# Tomm40 – Mitochondrial import receptor subunit TOM40 homolog in Mesocricetus auratus [A0A3Q0CE21]

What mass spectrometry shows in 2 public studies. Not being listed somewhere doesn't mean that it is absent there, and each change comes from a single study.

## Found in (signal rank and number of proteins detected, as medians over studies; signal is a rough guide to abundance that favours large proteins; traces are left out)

- inferior colliculus [#940 of 5000 (1 study)]
- BHK-21 cells [#1300 of 7000 (1 study)]

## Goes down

- hamster BHK-21 fibroblast cells | 4 °C cold exposure vs 37 °C | 1.4× (n=4)